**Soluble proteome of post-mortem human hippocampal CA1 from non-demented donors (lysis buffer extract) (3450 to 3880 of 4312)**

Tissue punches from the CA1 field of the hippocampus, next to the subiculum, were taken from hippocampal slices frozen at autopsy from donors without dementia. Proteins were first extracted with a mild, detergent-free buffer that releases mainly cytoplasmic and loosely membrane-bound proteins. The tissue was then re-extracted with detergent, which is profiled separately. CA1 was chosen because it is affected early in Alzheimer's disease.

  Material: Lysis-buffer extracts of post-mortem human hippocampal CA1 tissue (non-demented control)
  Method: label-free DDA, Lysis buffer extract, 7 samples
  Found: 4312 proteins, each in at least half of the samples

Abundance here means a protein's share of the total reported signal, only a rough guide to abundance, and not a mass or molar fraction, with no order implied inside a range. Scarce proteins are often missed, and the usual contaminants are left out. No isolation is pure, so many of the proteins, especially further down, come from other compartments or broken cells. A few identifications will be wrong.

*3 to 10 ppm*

| gene name | protein name |
| --- | --- |
| ABCD3 | ATP-binding cassette sub-family D member 3 |
| ACTC1 | Actin, alpha cardiac muscle 1 |
| ADGRA1 | Adhesion G protein-coupled receptor A1 |
| AGAP1 | Arf-GAP with GTPase, ANK repeat and PH domain-containing protein 1 |
| ALDH1B1 | Aldehyde dehydrogenase X, mitochondrial |
| ALDOB | Fructose-bisphosphate aldolase B |
| ANO2 | Anoctamin-2 |
| ARFIP2 | Arfaptin-2 |
| ARID1A | AT-rich interactive domain-containing protein 1A |
| ARSD | Arylsulfatase D |
| ASMTL | Probable bifunctional dTTP/UTP pyrophosphatase/methyltransferase protein |
| ASPSCR1 | Tether containing UBX domain for GLUT4 |
| ATAD3A | ATPase family AAA domain-containing protein 3A |
| ATP2A1 | Sarcoplasmic/endoplasmic reticulum calcium ATPase 1 |
| ATP4A | Potassium-transporting ATPase alpha chain 1 |
| BACC1 | BPTF-associated chromatin complex component 1 |
| BANF1 | Barrier-to-autointegration factor |
| BCAP29 | B-cell receptor-associated protein 29 |
| BEGAIN | Brain-enriched guanylate kinase-associated protein |
| BROX | BRO1 domain-containing protein BROX |
| BUD31 | Protein BUD31 homolog |
| C2orf49 | Ashwin |
| C4B | Complement C4-B |
| C6 | Complement component C6 |
| CACNA1E | Voltage-dependent R-type calcium channel subunit alpha-1E |
| CBR4 | 3-oxoacyl-[acyl-carrier-protein] reductase |
| CD200 | OX-2 membrane glycoprotein |
| CDIPT | CDP-diacylglycerol--inositol 3-phosphatidyltransferase |
| CGN | Cingulin |
| CIAPIN1 | Anamorsin |
| CISD2 | CDGSH iron-sulfur domain-containing protein 2 |
| CLEC16A | Protein CLEC16A |
| COL28A1 | Collagen alpha-1(XXVIII) chain |
| COMMD9 | COMM domain-containing protein 9 |
| COPZ1 | Coatomer subunit zeta-1 |
| CRYGA | Gamma-crystallin A |
| DCTN5 | Dynactin subunit 5 |
| DNAJA3 | DnaJ homolog subfamily A member 3, mitochondrial |
| DNAJC19 | Mitochondrial import inner membrane translocase subunit TIM14 |
| DNAJC3 | DnaJ homolog subfamily C member 3 |
| DNASE2 | Deoxyribonuclease-2-alpha |
| EHD4 | EH domain-containing protein 4 |
| EIF1AD | Probable RNA-binding protein EIF1AD |
| EIF3K | Eukaryotic translation initiation factor 3 subunit K |
| EIF4E | Eukaryotic translation initiation factor 4E |
| EIF4EBP2 | Eukaryotic translation initiation factor 4E-binding protein 2 |
| EMC3 | ER membrane protein complex subunit 3 |
| ERGIC3 | Endoplasmic reticulum-Golgi intermediate compartment protein 3 |
| ERI3 | ERI1 exoribonuclease 3 |
| ETHE1 | Persulfide dioxygenase ETHE1, mitochondrial |
| FBLN1 | Fibulin-1 |
| FRMD4A | FERM domain-containing protein 4A |
| GBF1 | Golgi-specific brefeldin A-resistance guanine nucleotide exchange factor 1 |
| GDE1 | Glycerophosphodiester phosphodiesterase 1 |
| GDPD1 | Lysophospholipase D GDPD1 |
| GFRA1 | GDNF family receptor alpha-1 |
| GJA8 | Gap junction alpha-8 protein |
| GK2 | Glycerol kinase 2 |
| GLDC | Glycine dehydrogenase (decarboxylating), mitochondrial |
| GOLIM4 | Golgi integral membrane protein 4 |
| H2AC20 | Histone H2A type 2-C |
| HLA-DQB1 | HLA class II histocompatibility antigen, DQ beta 1 chain |
| HOOK1 | Protein Hook homolog 1 |
| HRG | Histidine-rich glycoprotein |
| IGFBP7 | Insulin-like growth factor-binding protein 7 |
| IGKV3-20 | Immunoglobulin kappa variable 3-20 |
| IRF2BPL | Probable E3 ubiquitin-protein ligase IRF2BPL |
| ITGA3 | Integrin alpha-3 |
| ITIH1 | Inter-alpha-trypsin inhibitor heavy chain H1 |
| JMJD7 | Bifunctional peptidase and (3S)-lysyl hydroxylase JMJD7 |
| KDSR | 3-ketodihydrosphingosine reductase |
| LINGO1 | Leucine-rich repeat and immunoglobulin-like domain-containing nogo receptor-interacting protein 1 |
| LMTK2 | Serine/threonine-protein kinase LMTK2 |
| LRBA | Lipopolysaccharide-responsive and beige-like anchor protein |
| LRIG1 | Leucine-rich repeats and immunoglobulin-like domains protein 1 |
| LRRC59 | Leucine-rich repeat-containing protein 59 |
| LUC7L2 | Putative RNA-binding protein Luc7-like 2 |
| LXN | Latexin |
| LYPLA1 | Acyl-protein thioesterase 1 |
| MAPDA | N6-Methyl-AMP deaminase |
| MAST3 | Microtubule-associated serine/threonine-protein kinase 3 |
| MAST4 | Microtubule-associated serine/threonine-protein kinase 4 |
| MCFD2 | Multiple coagulation factor deficiency protein 2 |
| MCTP1 | Multiple C2 and transmembrane domain-containing protein 1 |
| MEMO1 | Protein MEMO1 |
| MERTK | Tyrosine-protein kinase Mer |
| MFAP1 | Microfibrillar-associated protein 1 |
| MGLL | Monoglyceride lipase |
| MLF2 | Myeloid leukemia factor 2 |
| MMGT1 | ER membrane protein complex subunit 5 |
| MPP7 | MAGUK p55 subfamily member 7 |
| MRPL41 | Large ribosomal subunit protein mL41 |
| MT-ND1 | NADH-ubiquinone oxidoreductase chain 1 |
| MTFP1 | Mitochondrial fission process protein 1 |
| NAV1 | Neuron navigator 1 |
| NCOA5 | Nuclear receptor coactivator 5 |
| NDUFAF1 | Complex I intermediate-associated protein 30, mitochondrial |
| NELL2 | Protein kinase C-binding protein NELL2 |
| NT5DC1 | 5'-nucleotidase domain-containing protein 1 |
| NTRK2 | BDNF/NT-3 growth factors receptor |
| NUP62 | Nuclear pore glycoprotein p62 |
| PCDH10 | Protocadherin-10 |
| PCDH7 | Protocadherin-7 |
| PDE4DIP | Myomegalin |
| PDZD11 | PDZ domain-containing protein 11 |
| PIP4K2B | Phosphatidylinositol 5-phosphate 4-kinase type-2 beta |
| PNPLA6 | Patatin-like phospholipase domain-containing protein 6 |
| POMGNT2 | Protein O-linked-mannose beta-1,4-N-acetylglucosaminyltransferase 2 |
| PPP1R3F | Protein phosphatase 1 regulatory subunit 3F |
| PQBP1 | Polyglutamine-binding protein 1 |
| PRCC | Proline-rich protein PRCC |
| PRPH | Peripherin |
| PSME3 | Proteasome activator complex subunit 3 |
| PYDC1 | Pyrin domain-containing protein 1 |
| RAB27B | Ras-related protein Rab-27B |
| RBFOX2 | RNA binding protein fox-1 homolog 2 |
| RBM8A | RNA-binding protein 8A |
| RFTN2 | Raftlin-2 |
| RHOG | Rho-related GTP-binding protein RhoG |
| RMND1 | Required for meiotic nuclear division protein 1 homolog |
| RPL14 | Large ribosomal subunit protein eL14 |
| RPL27 | Large ribosomal subunit protein eL27 |
| RPS24 | Small ribosomal subunit protein eS24 |
| RPS9 | Small ribosomal subunit protein uS4 |
| RRAS2 | Ras-related protein R-Ras2 |
| SAP30BP | SAP30-binding protein |
| SCN2B | Sodium channel regulatory subunit beta-2 |
| SEC14L3 | SEC14-like protein 3 |
| SEC23A | Protein transport protein Sec23A |
| SEC24B | Protein transport protein Sec24B |
| SELENOF | Selenoprotein F |
| SERINC1 | Serine incorporator 1 |
| SLC14A1 | Urea transporter 1 |
| SLC16A8 | Monocarboxylate transporter 3 |
| SLC27A2 | Long-chain fatty acid transport protein 2 |
| SLC38A3 | Sodium-coupled neutral amino acid transporter 3 |
| SLC5A5 | Sodium/iodide cotransporter |
| SLC6A5 | Sodium- and chloride-dependent glycine transporter 2 |
| SMCO3 | Single-pass membrane and coiled-coil domain-containing protein 3 |
| SMIM13 | Small integral membrane protein 13 |
| SMOC1 | SPARC-related modular calcium-binding protein 1 |
| SNRNP40 | U5 small nuclear ribonucleoprotein 40 kDa protein |
| SNRPF | Small nuclear ribonucleoprotein F |
| SPEG | Striated muscle preferentially expressed protein kinase |
| SPP2 | Secreted phosphoprotein 24 |
| SPR | Sepiapterin reductase |
| SSU72 | RNA polymerase II subunit A C-terminal domain phosphatase SSU72 |
| STAMBP | STAM-binding protein |
| STRN3 | Striatin-3 |
| STX16 | Syntaxin-16 |
| STX2 | Syntaxin-2 |
| TACC2 | Transforming acidic coiled-coil-containing protein 2 |
| TBL1XR1 | F-box-like/WD repeat-containing protein TBL1XR1 |
| THUMPD1 | THUMP domain-containing protein 1 |
| TIAM2 | Rho guanine nucleotide exchange factor TIAM2 |
| TIMM29 | Mitochondrial import inner membrane translocase subunit Tim29 |
| TIMM50 | Mitochondrial import inner membrane translocase subunit TIM50 |
| TMEM109 | Voltage-gated monoatomic cation channel TMEM109 |
| TOMM5 | Mitochondrial import receptor subunit TOM5 homolog |
| TOP1 | DNA topoisomerase 1 |
| TP53BP2 | Apoptosis-stimulating of p53 protein 2 |
| TRMT6 | tRNA (adenine(58)-N(1))-methyltransferase non-catalytic subunit TRM6 |
| TRMT61A | tRNA (adenine(58)-N(1))-methyltransferase catalytic subunit TRMT61A |
| TSPAN10 | Tetraspanin-10 |
| TSPYL1 | Testis-specific Y-encoded-like protein 1 |
| TYMP | Thymidine phosphorylase |
| UBA6 | Ubiquitin-like modifier-activating enzyme 6 |
| UQCR10 | Cytochrome b-c1 complex subunit 9 |
| VASP | Vasodilator-stimulated phosphoprotein |
| VPS13C | Intermembrane lipid transfer protein VPS13C |
| XRN2 | 5'-3' exoribonuclease 2 |
| YIF1B | Protein YIF1B |

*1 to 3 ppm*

| gene | description |
| --- | --- |
| A0A0J9YY99 | Ig-like domain-containing protein |
| AAMP | Angio-associated migratory cell protein |
| ACOT1 | Acyl-coenzyme A thioesterase 1 |
| ACSS3 | Acyl-CoA synthetase short-chain family member 3, mitochondrial |
| ADCY9 | Adenylate cyclase type 9 |
| ADGRA2 | Adhesion G protein-coupled receptor A2 |
| AGPAT5 | 1-acyl-sn-glycerol-3-phosphate acyltransferase epsilon |
| AHSP | Alpha-hemoglobin-stabilizing protein |
| AIMP2 | Aminoacyl tRNA synthase complex-interacting multifunctional protein 2 |
| AKR1C2 | Aldo-keto reductase family 1 member C2 |
| ALDH1A2 | Retinal dehydrogenase 2 |
| ALG5 | Dolichyl-phosphate beta-glucosyltransferase |
| AMDHD1 | Probable imidazolonepropionase |
| ANPEP | Aminopeptidase N |
| AP3M2 | AP-3 complex subunit mu-2 |
| APOC2 | Apolipoprotein C-II |
| ARF4 | ADP-ribosylation factor 4 |
| ARHGAP23 | Rho GTPase-activating protein 23 |
| ARHGAP44 | Rho GTPase-activating protein 44 |
| ARPC1B | Actin-related protein 2/3 complex subunit 1B |
| ASDURF | ASNSD1 upstream open reading frame protein |
| ATG7 | Ubiquitin-like modifier-activating enzyme ATG7 |
| ATL2 | Atlastin-2 |
| ATXN10 | Ataxin-10 |
| AZGP1 | Zinc-alpha-2-glycoprotein |
| B3GAT3 | Galactosylgalactosylxylosylprotein 3-beta-glucuronosyltransferase 3 |
| BBOX1 | Gamma-butyrobetaine dioxygenase |
| BBS9 | Protein PTHB1 |
| BDNF | Neurotrophic factor BDNF precursor form |
| BORCS5 | BLOC-1-related complex subunit 5 |
| BRSK1 | Serine/threonine-protein kinase BRSK1 |
| C19orf25 | UPF0449 protein C19orf25 |
| C1orf21 | Uncharacterized protein C1orf21 |
| C1QL1 | C1q-related factor |
| CAPRIN2 | Caprin-2 |
| CASZ1 | Zinc finger protein castor homolog 1 |
| CBS | Cystathionine beta-synthase |
| CCDC86 | Coiled-coil domain-containing protein 86 |
| CDA | Cytidine deaminase |
| CDK14 | Cyclin-dependent kinase 14 |
| CELSR2 | Cadherin EGF LAG seven-pass G-type receptor 2 |
| CHAMP1 | Chromosome alignment-maintaining phosphoprotein 1 |
| CHD5 | Chromodomain-helicase-DNA-binding protein 5 |
| CHMP3 | Charged multivesicular body protein 3 |
| CMC1 | COX assembly mitochondrial protein homolog |
| CNTN4 | Contactin-4 |
| COL11A1 | Collagen alpha-1(XI) chain |
| COL4A4 | Collagen alpha-4(IV) chain |
| COL6A1 | Collagen alpha-1(VI) chain |
| COMTD1 | Catechol O-methyltransferase domain-containing protein 1 |
| COPS8 | COP9 signalosome complex subunit 8 |
| COQ3 | Ubiquinone biosynthesis O-methyltransferase, mitochondrial |
| CPA6 | Carboxypeptidase A6 |
| CPNE5 | Copine-5 |
| CRYBG3 | Very large A-kinase anchor protein |
| CYFIP2 | Cytoplasmic FMR1-interacting protein 2 |
| CYP27A1 | Sterol 26-hydroxylase, mitochondrial |
| CYP51A1 | Lanosterol 14-alpha demethylase |
| CYTH3 | Cytohesin-3 |
| DCAF7 | DDB1- and CUL4-associated factor 7 |
| DHRS7B | Dehydrogenase/reductase SDR family member 7B |
| DIP2C | Disco-interacting protein 2 homolog C |
| DLGAP1 | Disks large-associated protein 1 |
| DNER | Delta and Notch-like epidermal growth factor-related receptor |
| DR1 | Protein Dr1 |
| ECHDC3 | Enoyl-CoA hydratase domain-containing protein 3, mitochondrial |
| ECI2 | Enoyl-CoA delta isomerase 2 |
| ECM1 | Extracellular matrix protein 1 |
| EFR3B | Protein EFR3 homolog B |
| EIF3F | Eukaryotic translation initiation factor 3 subunit F |
| ELAVL2 | ELAV-like protein 2 |
| ELAVL4 | ELAV-like protein 4 |
| EMC8 | ER membrane protein complex subunit 8 |
| ENTPD1 | Ectonucleoside triphosphate diphosphohydrolase 1 |
| ENTPD2 | Ectonucleoside triphosphate diphosphohydrolase 2 |
| EPM2AIP1 | EPM2A-interacting protein 1 |
| ERLIN1 | Erlin-1 |
| ESAM | Endothelial cell-selective adhesion molecule |
| FABP5P3 | Putative fatty acid-binding protein 5-like protein 3 |
| FAM20B | Glycosaminoglycan xylosylkinase |
| FAM210A | Protein FAM210A |
| FAM241B | Protein FAM241B |
| FBLN5 | Fibulin-5 |
| FGFR3 | Fibroblast growth factor receptor 3 |
| FGGY | FGGY carbohydrate kinase domain-containing protein |
| FIBCD1 | Fibrinogen C domain-containing protein 1 |
| FIP1L1 | Pre-mRNA 3'-end-processing factor FIP1 |
| FRRS1L | DOMON domain-containing protein FRRS1L |
| GLA | Alpha-galactosidase A |
| GLCE | D-glucuronyl C5-epimerase |
| GNG13 | Guanine nucleotide-binding protein G(I)/G(S)/G(O) subunit gamma-13 |
| GOLGA7 | Golgin subfamily A member 7 |
| GOSR1 | Golgi SNAP receptor complex member 1 |
| GPKOW | G-patch domain and KOW motifs-containing protein |
| GPN1 | GPN-loop GTPase 1 |
| GPRC5C | G-protein coupled receptor family C group 5 member C |
| GRIN2A | Glutamate receptor ionotropic, NMDA 2A |
| GSTA1 | Glutathione S-transferase A1 |
| HS2ST1 | Heparan sulfate 2-O-sulfotransferase 1 |
| HTT | Huntingtin |
| IGHG4 | Immunoglobulin heavy constant gamma 4 |
| IGHV5-51 | Immunoglobulin heavy variable 5-51 |
| IGLV1-47 | Immunoglobulin lambda variable 1-47 |
| IGLV3-21 | Immunoglobulin lambda variable 3-21 |
| IK | Protein Red |
| INPP1 | Inositol polyphosphate 1-phosphatase |
| INPP5D | Phosphatidylinositol 3,4,5-trisphosphate 5-phosphatase 1 |
| IQGAP2 | Ras GTPase-activating-like protein IQGAP2 |
| IQSEC1 | IQ motif and SEC7 domain-containing protein 1 |
| IRAG2 | Inositol 1,4,5-triphosphate receptor associated 2 |
| JAGN1 | Protein jagunal homolog 1 |
| KCNIP4 | Kv channel-interacting protein 4 |
| KCTD16 | BTB/POZ domain-containing protein KCTD16 |
| KIAA1549 | UPF0606 protein KIAA1549 |
| KIF21B | Kinesin-like protein KIF21B |
| LEMD3 | Inner nuclear membrane protein Man1 |
| LMBRD2 | G-protein coupled receptor-associated protein LMBRD2 |
| LMF1 | Lipase maturation factor 1 |
| LPA | Apolipoprotein(a) |
| LUC7L3 | Luc7-like protein 3 |
| MAGOH | Protein mago nashi homolog |
| MAP9 | Microtubule-associated protein 9 |
| MBOAT7 | Membrane-bound acylglycerophosphatidylinositol O-acyltransferase MBOAT7 |
| MCCC1 | Methylcrotonoyl-CoA carboxylase subunit alpha, mitochondrial |
| MCUR1 | Mitochondrial calcium uniporter regulator 1 |
| MEF2D | Myocyte-specific enhancer factor 2D |
| METTL26 | Methyltransferase-like 26 |
| MICOS10 | MICOS complex subunit MIC10 |
| MICOS13 | MICOS complex subunit MIC13 |
| MPPED2 | Metallophosphoesterase MPPED2 |
| MRAS | Ras-related protein M-Ras |
| MRPL21 | Large ribosomal subunit protein bL21m |
| MRPL24 | Large ribosomal subunit protein uL24m |
| MRPL3 | Large ribosomal subunit protein uL3m |
| MRPL4 | Large ribosomal subunit protein uL4m |
| MSRB3 | Methionine-R-sulfoxide reductase B3 |
| MT1B | Metallothionein-1B |
| MTFR1L | Mitochondrial fission regulator 1-like |
| NAALAD2 | N-acetylated-alpha-linked acidic dipeptidase 2 |
| NDUFA4L2 | NADH dehydrogenase [ubiquinone] 1 alpha subcomplex subunit 4-like 2 |
| NDUFAF3 | NADH dehydrogenase [ubiquinone] 1 alpha subcomplex assembly factor 3 |
| NDUFAF8 | NADH dehydrogenase [ubiquinone] 1 alpha subcomplex assembly factor 8 |
| NIBAN2 | Protein Niban 2 |
| NINJ1 | Ninjurin-1 |
| NIPSNAP3B | Protein NipSnap homolog 3B |
| NLGN1 | Neuroligin-1 |
| NPDC1 | Neural proliferation differentiation and control protein 1 |
| NSMF | NMDA receptor synaptonuclear signaling and neuronal migration factor |
| NUDT15 | Nucleotide triphosphate diphosphatase NUDT15 |
| NUDT4 | Diphosphoinositol polyphosphate phosphohydrolase 2 |
| NUFIP2 | FMR1-interacting protein NUFIP2 |
| NUP153 | Nuclear pore complex protein Nup153 |
| NUP37 | Nucleoporin Nup37 |
| NUP50 | Nuclear pore complex protein Nup50 |
| OCLN | Occludin |
| OSTF1 | Osteoclast-stimulating factor 1 |
| P4HA1 | Prolyl 4-hydroxylase subunit alpha-1 |
| PAM16 | Mitochondrial import inner membrane translocase subunit TIM16 |
| PAQR4 | Progestin and adipoQ receptor family member 4 |
| PCDH17 | Protocadherin-17 |
| PDPK1 | 3-phosphoinositide-dependent protein kinase 1 |
| PIGT | GPI-anchor transamidase component PIGT |
| PJA1 | E3 ubiquitin-protein ligase Praja-1 |
| PLAA | Phospholipase A-2-activating protein |
| PLBD2 | Putative phospholipase B-like 2 |
| PLCH2 | 1-phosphatidylinositol 4,5-bisphosphate phosphodiesterase eta-2 |
| PLSCR1 | Phospholipid scramblase 1 |
| PLSCR3 | Phospholipid scramblase 3 |
| PLXDC1 | Plexin domain-containing protein 1 |
| POFUT1 | GDP-fucose protein O-fucosyltransferase 1 |
| PPCDC | Phosphopantothenoylcysteine decarboxylase |
| PPIL4 | Peptidyl-prolyl cis-trans isomerase-like 4 |
| PPP1CC | Serine/threonine-protein phosphatase PP1-gamma catalytic subunit |
| PPP1R21 | Protein phosphatase 1 regulatory subunit 21 |
| PPP2R5E | Serine/threonine-protein phosphatase 2A 56 kDa regulatory subunit epsilon isoform |
| PPP3CC | Serine/threonine-protein phosphatase 2B catalytic subunit gamma isoform |
| PRKACA | cAMP-dependent protein kinase catalytic subunit alpha |
| PRRC2B | Protein PRRC2B |
| PTDSS2 | Phosphatidylserine synthase 2 |
| PTPMT1 | Phosphatidylglycerophosphatase and protein-tyrosine phosphatase 1 |
| PXN | Paxillin |
| PYCR3 | Pyrroline-5-carboxylate reductase 3 |
| RAB24 | Ras-related protein Rab-24 |
| RAB3GAP1 | Rab3 GTPase-activating protein catalytic subunit |
| RABGGTB | Geranylgeranyl transferase type-2 subunit beta |
| RANBP2 | E3 SUMO-protein ligase RanBP2 |
| RANGRF | Ran guanine nucleotide release factor |
| RBBP7 | Histone-binding protein RBBP7 |
| RBBP9 | Serine hydrolase RBBP9 |
| RBM17 | Splicing factor 45 |
| RDH13 | Retinol dehydrogenase 13 |
| RGS14 | Regulator of G-protein signaling 14 |
| RHEB | GTP-binding protein Rheb |
| RIOX2 | Ribosomal oxygenase 2 |
| RMDN1 | Regulator of microtubule dynamics protein 1 |
| RP2 | Protein XRP2 |
| RPL27A | Large ribosomal subunit protein uL15 |
| RRAS | Ras-related protein R-Ras |
| RSF1 | Remodeling and spacing factor 1 |
| S100P | Protein S100-P |
| SAA4 | Serum amyloid A-4 protein |
| SAMD11 | Sterile alpha motif domain-containing protein 11 |
| SAT2 | Thialysine N-epsilon-acetyltransferase |
| SCAF4 | SR-related and CTD-associated factor 4 |
| SCFD1 | Sec1 family domain-containing protein 1 |
| SCYL2 | SCY1-like protein 2 |
| SDE2 | Splicing regulator SDE2 |
| SDHC | Succinate dehydrogenase cytochrome b560 subunit, mitochondrial |
| SDHD | Succinate dehydrogenase [ubiquinone] cytochrome b small subunit, mitochondrial |
| SEC61B | Protein transport protein Sec61 subunit beta |
| SEMA3B | Semaphorin-3B |
| SEZ6 | Seizure protein 6 homolog |
| SFT2D3 | Vesicle transport protein SFT2C |
| SGCE | Epsilon-sarcoglycan |
| SGSH | N-sulphoglucosamine sulphohydrolase |
| SH3PXD2B | SH3 and PX domain-containing protein 2B |
| SLC20A2 | Sodium-dependent phosphate transporter 2 |
| SLC24A1 | Sodium/potassium/calcium exchanger 1 |
| SLC24A2 | Sodium/potassium/calcium exchanger 2 |
| SLC25A46 | Mitochondrial outer membrane protein SLC25A46 |
| SLC38A10 | Solute carrier family 38 member 10 |
| SLC39A14 | Metal cation symporter ZIP14 |
| SLC4A1AP | Kanadaptin |
| SLC4A3 | Anion exchange protein 3 |
| SNRPG | Small nuclear ribonucleoprotein G |
| SPCS3 | Signal peptidase complex subunit 3 |
| SRSF11 | Serine/arginine-rich splicing factor 11 |
| STK32C | Serine/threonine-protein kinase 32C |
| STRN4 | Striatin-4 |
| STXBP5 | Syntaxin-binding protein 5 |
| SUN2 | SUN domain-containing protein 2 |
| TAPBP | Tapasin |
| TATDN3 | Deoxyribonuclease TATDN3 |
| THSD7B | Thrombospondin type-1 domain-containing protein 7B |
| TIMM23 | Mitochondrial import inner membrane translocase subunit Tim23 |
| TMED5 | Transmembrane emp24 domain-containing protein 5 |
| TMTC3 | Protein O-mannosyl-transferase TMTC3 |
| TNFAIP8L3 | Tumor necrosis factor alpha-induced protein 8-like protein 3 |
| TOMM22 | Mitochondrial import receptor subunit TOM22 homolog |
| TPSAB1 | Tryptase alpha/beta-1 |
| TRAP1 | Heat shock protein 75 kDa, mitochondrial |
| TYW5 | tRNA wybutosine-synthesizing protein 5 |
| UBXN6 | UBX domain-containing protein 6 |
| USE1 | Vesicle transport protein USE1 |
| USP31 | Ubiquitin carboxyl-terminal hydrolase 31 |
| USP47 | Ubiquitin carboxyl-terminal hydrolase 47 |
| USP8 | Ubiquitin carboxyl-terminal hydrolase 8 |
| VAMP4 | Vesicle-associated membrane protein 4 |
| VAMP5 | Vesicle-associated membrane protein 5 |
| VIPAS39 | Spermatogenesis-defective protein 39 homolog |
| VMA21 | Vacuolar ATPase assembly integral membrane protein VMA21 |
| WASH6P | WAS protein family homolog 6 |
| WDR17 | WD repeat-containing protein 17 |
| WDR7 | WD repeat-containing protein 7 |
| WDR82 | WD repeat-containing protein 82 |
| WIF1 | Wnt inhibitory factor 1 |
| XPO1 | Exportin-1 |
| ZC3H14 | Zinc finger CCCH domain-containing protein 14 |
| ZPR1 | Zinc finger protein ZPR1 |